Title: LGALSL (Galectin), Bos taurus

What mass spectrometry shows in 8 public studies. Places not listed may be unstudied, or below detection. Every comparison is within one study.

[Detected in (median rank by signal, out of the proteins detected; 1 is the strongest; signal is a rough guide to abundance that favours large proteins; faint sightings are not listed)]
* vitreous humor; no. 610 of 1200 (1 study)
* submandibular gland; no. 1100 of 3100 (1 study)
* rumen epithelium; no. 1200 of 3000 (1 study)
* sperm; no. 1200 of 1700 (1 study)
* testis; no. 2100 of 4400 (1 study)
* arcuate nucleus; no. 2100 of 4300 (1 study)
* kidney; no. 2900 of 5200 (1 study)
* granulosa cells; no. 2700 of 4100 (1 study)

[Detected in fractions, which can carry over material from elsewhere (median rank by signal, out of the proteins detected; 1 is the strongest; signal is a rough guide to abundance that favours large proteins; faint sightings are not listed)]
* vitreous humor, extracellular vesicles; no. 200 of 970 (1 study)